## Uncharacterized protein YfeY (yfeY) in Escherichia coli

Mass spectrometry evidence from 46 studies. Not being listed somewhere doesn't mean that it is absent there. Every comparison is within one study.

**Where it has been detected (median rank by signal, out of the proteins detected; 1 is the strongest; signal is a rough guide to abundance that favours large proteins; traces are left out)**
  biofilm; no. 980 of 2100 (2 studies, 870 to 1100)
  cultured cells; no. 1000 of 1900 (35 studies, middle half 800 to 1200)
  cultured cells (Escherichia coli with Escherichia phage hildybeyeler); no. 1300 of 2400 (1 study)
  cultured cells (Escherichia coli with Escherichia virus T7); no. 1700 of 2700 (1 study)

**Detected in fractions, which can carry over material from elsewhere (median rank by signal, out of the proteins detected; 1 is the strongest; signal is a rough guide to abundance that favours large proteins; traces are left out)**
  cultured cells, extracellular vesicles; no. 120 of 580 (1 study)
  cultured cells, membrane vesicles, gradient fraction 10; no. 230 of 1100 (1 study)
  cultured cells, membrane vesicles, gradient fraction 8; no. 310 of 2000 (1 study)
  cultured cells, membrane vesicles; no. 280 of 1500 (1 study)
  cultured cells, insoluble fraction; no. 330 of 2000 (2 studies, 320 to 350)
  cultured cells, Tris/Triton X-100-soluble fraction; no. 250 of 820 (1 study)
  cultured cells, membrane vesicles, gradient fraction 11; no. 380 of 1900 (1 study)
  cultured cells, membrane vesicles, gradient fraction 7; no. 450 of 2000 (1 study)
  cultured cells, membranes; no. 440 of 1600 (2 studies, 320 to 570)
  cultured cells, membrane vesicles, gradient fraction 6; no. 560 of 2000 (1 study)

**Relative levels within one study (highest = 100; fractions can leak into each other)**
  fractions of cultured cells: membrane vesicles, gradient fraction 8 100, membrane vesicles 84, membrane vesicles, gradient fraction 10 75, membrane vesicles, gradient fraction 11 72, down to membrane vesicles, gradient fraction 3 11
  fractions of cultured cells: Tris/Triton X-100-soluble fraction 100, Tris/SDS-soluble fraction 5

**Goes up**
  TMN vs water control, in biofilms of Escherichia coli strain Ec775: 1.6-fold (n=4)
  CP4-57 prophage deletion vs wild type, both with pMW118 vector, in Escherichia coli BW25113 cultures carrying the pMW118 vector: 1.7-fold (n=3)
  ssrA deletion vs wild type, both with pMW118 vector, in Escherichia coli BW25113 cultures carrying the pMW118 vector: 1.8-fold (n=3)
  CP4-57 prophage deletion vs wild type, mid-log in LB, in Escherichia coli MG1655 cultures: 1.8-fold (n=3)
  ssrA deletion vs wild type, mid-log in LB, in Escherichia coli MG1655 cultures: 2-fold (n=3)
  periplasmic hGH production (DsbA signal peptide) vs empty vector, in Escherichia coli W3110 Δrha cells carrying a rhamnose-inducible expression vector, grown in LB: 1.8-fold (n=3)
  hfq deletion vs wild type, in Escherichia coli K-12 MG1655 cells grown in Gutnick minimal medium and nitrogen-starved for 24 h: 2-fold (n=3)
  tusA deletion vs wild type, in Escherichia coli BW25113 cells grown anaerobically in LB with nitrate: 1.5-fold (n=3)
  tolC ybjP double deletion vs wild type, exponential phase, in Escherichia coli BW25113 cells grown in Mueller Hinton broth, exponential phase: 1.9-fold (n=3)

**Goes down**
  90 min outgrowth vs stationary phase (0 min), in Escherichia coli K-12 cells growing in LB: 1.7-fold (n=2)
  5x rnpA49 amplification vs rnpA49 parent, both at 30 C, in Escherichia coli K-12 MG1655 cultures: 1.4-fold (n=2)
  5x rnpA49 amplification vs rnpA49 parent, both at 40 C, in Escherichia coli K-12 MG1655 cultures: 1.6-fold (n=2)

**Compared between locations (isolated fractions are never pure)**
  Tris/Triton X-100-soluble fraction vs Tris-soluble fraction, in Escherichia coli K-12 MG1655 cells grown in LB to early stationary phase: quantified only in Triton-soluble (n=3)
  outer membrane vesicles vs parent whole bacteria, in Escherichia coli cultured cells: quantified only in OMVs (n=3)